# F-box only protein 9 (FBXO9) in Homo sapiens [Q9UK97]

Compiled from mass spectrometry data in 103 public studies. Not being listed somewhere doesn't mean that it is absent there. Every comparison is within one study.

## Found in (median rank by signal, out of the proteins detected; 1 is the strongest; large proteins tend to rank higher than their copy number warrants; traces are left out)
- soleus muscle  no. 380 of 5800 (1 study)
- PANC-1 cells  no. 3000 of 8600 (1 study)
- Flp-In 293 cells  no. 3000 of 7700 (1 study)
- HL-60 cells  no. 2600 of 4800 (2 studies, 2400 to 2900)
- Hs 578T cells  no. 2900 of 5500 (1 study)
- MOLM-13 cells  no. 2600 of 3800 (1 study)
- THP-1 cells  no. 3200 of 5400 (2 studies, 2600 to 3800)
- 22Rv1 cells  no. 3800 of 7300 (1 study)
- Flp-In T-REx 293 cells  no. 4000 of 8300 (1 study)
- MelJuSo cells  no. 3600 of 6700 (1 study)
- THP-1 macrophages (Homo sapiens with Vaccinia virus)  no. 3800 of 7200 (1 study)
- skin fibroblasts  no. 3900 of 7300 (2 studies, 3200 to 4600)
- THP-1 macrophages  no. 3800 of 7100 (1 study)
- bone marrow mesenchymal stem cells  no. 3800 of 7100 (1 study)
- HFFF2 cells  no. 3800 of 6700 (1 study)
- glioma stem cells  no. 3900 of 7000 (1 study)
- SUM159PT cells  no. 3800 of 6400 (1 study)
- HEK293 cells  no. 4100 of 7700 (12 studies, middle half 3500 to 4700)
- osteoblasts  no. 4000 of 7100 (1 study)
- Ewing sarcoma cells  no. 4100 of 7300 (1 study)
- BT-20 cells  no. 4300 of 8100 (1 study)
- HEK293 Flp-In cells  no. 4500 of 8400 (1 study)
- MCF-7 cells  no. 3600 of 5400 (3 studies, 1500 to 5200)
- osteosarcoma cells  no. 4200 of 7100 (1 study)
- LM2 cells  no. 4300 of 7400 (1 study)
- MRC-5 cells  no. 3900 of 5900 (1 study)
- AML cells  no. 3800 of 5700 (1 study)
- MRC-5 cells (Homo sapiens with Simian adenovirus Y25 with Severe acute respiratory syndrome coronavirus 2)  no. 3900 of 5900 (1 study)
- MCF7 and T47D cells  no. 4400 of 7400 (1 study)
- giant cell tumor of bone cells  no. 4300 of 7000 (1 study)
- GSC456 glioblastoma stem cells  no. 4300 of 7000 (1 study)
- U937 cells  no. 4300 of 6800 (2 studies, 4100 to 4500)
- HFFF2 cells (Homo sapiens with Human betaherpesvirus 5)  no. 4300 of 6800 (1 study)
- LNCaP cells  no. 5000 of 8800 (1 study)
- HT-29 cells  no. 4600 of 7500 (1 study)
- T-REx-293 cells  no. 5000 of 8900 (1 study)
- D283 Med cells  no. 5200 of 9600 (1 study)
- HAP1 cells  no. 5000 of 8600 (3 studies, 4100 to 5100)
- TIG-3 cells  no. 4400 of 6700 (1 study)
- HEK293T cells  no. 4700 of 7600 (8 studies, middle half 4200 to 5300)
- U1 cells (Homo sapiens with Human immunodeficiency virus 1)  no. 4400 of 6400 (1 study)
- cholangiocytes  no. 4800 of 7500 (1 study)
- K562 cells  no. 4700 of 7300 (5 studies, 2500 to 5400)
- U2OS cells  no. 5000 of 8000 (2 studies, 4900 to 5100)
- HUVEC  no. 4500 of 6500 (1 study)
- NCI-H1568 cells  no. 4800 of 7200 (1 study)
- HCT116 cells  no. 5100 of 8300 (4 studies, 3900 to 6200)
- MM.1S cells  no. 5200 of 8300 (1 study)
- SH-SY5Y cells  no. 5200 of 8400 (1 study)
- LS180 cells  no. 5900 of 11000 (1 study)
- renal proximal tubular epithelial cells (Homo sapiens with BK polyomavirus)  no. 5000 of 7500 (1 study)
- IMR-90 cells  no. 5000 of 7500 (1 study)
- MDA-MB-468 cells  no. 6000 of 11000 (1 study)
- PC-3 cells  no. 5500 of 9000 (1 study)
- renal proximal tubular epithelial cells  no. 5100 of 7500 (1 study)
- NALM-6 cells  no. 5300 of 8100 (1 study)
- 1321N1 cells  no. 6100 of 11000 (1 study)
- HFFF-TERT fibroblasts (Homo sapiens with human cytomegalovirus)  no. 5000 of 7300 (1 study)
- Jurkat cells  no. 5400 of 8400 (2 studies)
- Huh7 cells  no. 5800 of 9500 (2 studies, 4500 to 7000)
- 1BR3-hTERT cells  no. 5100 of 7400 (1 study)
- kidney tubular epithelial cells  no. 5700 of 9200 (1 study)
- NCI-H1975 cells  no. 5300 of 7900 (1 study)
- BT-549 cells  no. 5200 of 7500 (1 study)
- prostate cancer cells  no. 5900 of 9600 (1 study)
- LS1034 cells  no. 5400 of 7900 (1 study)
- HT-1080 cells  no. 6000 of 8900 (1 study)

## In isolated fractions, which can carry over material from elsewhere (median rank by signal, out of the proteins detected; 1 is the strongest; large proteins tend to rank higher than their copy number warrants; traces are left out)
- HEK293F cells, cytoplasm  no. 1200 of 5700 (1 study)

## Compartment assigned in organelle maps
- cytosol, including cytoskeleton  MCF7 cells
- cytosol  HEK293 cells

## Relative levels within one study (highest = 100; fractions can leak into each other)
- LCC2 cells 100, HCC1954 cells 96, HCC1937 cells 78, BT-549 cells 75, down to HCC70 cells 50
- Hep3B cells 100, HuH-1 cells 74, Huh7 cells 55, HepG2 cells 52, down to SNU-387 cells 5
- Hep3B cells 100, HuH-1 cells 74, Huh7 cells 55, HepG2 cells 52, down to PH5CH-LTm cells 4
- fractions of HEK293T cells: whole 100, microsomes 72, SEC61b-positive ER membrane vesicles 29

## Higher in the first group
- H9 human embryonic stem cells differentiating into induced neurons by NGN2 induction; day 1 vs day 0 of neuronal differentiation: 1.4× (n=2)
- human iPSC-derived cells carrying doxycycline-inducible NGN2, cultured feeder-free; day 7 of neuronal induction vs undifferentiated iPSCs: 1.9× (n=3)
- human iPSC-derived cells carrying doxycycline-inducible NGN2, cultured feeder-free; day 14 of neuronal induction vs undifferentiated iPSCs: 1.7× (n=3)
- human JMSU1 bladder cancer cells; erdafitinib-resistant vs parental: 1.6× (n=3)
- immortalized human KM155C25 skeletal muscle satellite cells; differentiation day 4 (96 h) vs proliferating myoblasts (day -1): 1.4× (n=3)
- human PC3 prostate cancer cells vs human RWPE-1 benign prostate epithelial cells; PC3 prostate cancer cells vs benign RWPE-1 cells, both in MEM: 2.3× (n=3)
- human induced pluripotent stem cell-derived retinal pigment epithelium monolayers; 12 h after enzymatic dissociation vs undissociated monolayer: 1.4× (n=3)
- human induced pluripotent stem cell-derived retinal pigment epithelium monolayers; 48 h after enzymatic dissociation vs undissociated monolayer: 1.5× (n=3)
- in vitro differentiated human SGBS adipocytes; rosiglitazone vs DMSO (4 days): 1.6× (n=4)
- in vitro differentiated human SGBS adipocytes; 10 µM TBBPS vs DMSO (4 days): 1.7× (n=4)
- in vitro differentiated human SGBS adipocytes; 10 µM TCBPS vs DMSO (4 days): 1.8× (n=4)
- in vitro differentiated human SGBS adipocytes; rosiglitazone vs DMSO (8 days): 1.7× (n=3); this study has 2 more such comparisons

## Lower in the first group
- human A375 melanoma cells; vemurafenib (24 h) vs untreated: quantified only in untreated (n=3)
- human A375 melanoma cells; riboflavin-deficient vs 1 µM riboflavin medium, 144 h: 2.3× (n=5)
- human HEK293 cells; ATP5F1B knockout vs wild type: 1.6× (n=3)
- human HEK293T cells; chronic heat stress 39 °C for 1 day vs 37 °C, Hsp90α knockout: 2.6× (n=3)
- human HEK293T cells; chronic heat stress 39 °C for 4 days vs 37 °C, Hsp90α knockout: 2× (n=3)
- human HEK293T cells; chronic heat stress 39 °C for 1 day vs 37 °C, Hsp90β knockout: 1.9× (n=3)
- human HEK293T cells; chronic heat stress 39 °C for 4 days vs 37 °C, Hsp90β knockout: 1.7× (n=3)
- human HT29 colorectal cancer cells; PHD2 and GSTP1 double knockout vs control: 1.9× (n=3)
- proliferative early-passage human IMR90 lung fibroblasts; Inflachromene (5 days) vs untreated: 1.5× (n=3)
- proliferative early-passage human IMR90 lung fibroblasts; DMAG-17 (3 days) vs untreated: 3.1× (n=3)
- human hiPSC-derived Ngn2-induced neurons vs human hiPSCs; Ngn2-induced neurons (18 days) vs hiPSCs: 3.4× (n=2)
- H9 human embryonic stem cells differentiating into induced neurons by NGN2 induction; day 4 vs day 0 of neuronal differentiation: 1.7× (n=2)
- human induced pluripotent stem cells 201B7 vs human dermal fibroblasts HDF1388 in culture; iPSC 201B7 vs parental dermal fibroblasts: 2.9× (n=3)
- human LNCaP cells; compound T (48 h) vs DMSO: 1.9× (n=3)
- human NCI-H1944 lung adenocarcinoma cells; IFN-γ (48 h) vs no IFN-γ, both with PTP4A1 siRNA: 1.3× (n=3)
- human NCI-H660 cells; compound T (48 h) vs DMSO: 1.6× (n=3)
- human PANC-1 pancreatic cancer cells; PRLX-93936 (500 nM, 10 h) vs DMSO: 1.7× (n=3)
- human PaTu-8988T pancreatic cancer cells; 500 nM brequinar (24 h) vs DMSO: 1.4× (n=3)
- human PaTu-8988T pancreatic cancer cells; 5 uM brequinar (24 h) vs DMSO: 2.2× (n=3)
- human ReNcell neural stem cells differentiated into neurons; day 3 vs day 0 of neuronal induction, 2D culture: 2.1× (n=2)
- human ReNcell neural stem cells differentiated into neurons; day 8 vs day 0 of neuronal induction, 2D culture: 2.5× (n=2)
- human ReNcell neural stem cells differentiated into neurons; day 18 vs day 0 of neuronal induction, 2D culture: 2.1× (n=2)
- in vitro differentiated human SGBS adipocytes; 10 µM TBBPA vs DMSO (8 days): 2.2× (n=4)
- human SW1222 colorectal cancer cells; hypoxia vs normoxia, both at pH 6.4: 2× (n=3)
- human SW1222 colorectal cancer cells; acidic pH 6.4 vs pH 7.4, both in hypoxia: 2.7× (n=3)

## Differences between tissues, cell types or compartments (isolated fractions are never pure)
- Homo sapiens HEK293F cells; nuclear fraction vs cytoplasmic fraction: quantified only in cytoplasm input (n=4)
- human HEK293T cells expressing cleavable epitope-tagged SEC61b; microsomes vs cell lysate: 1.4× lower (n=3)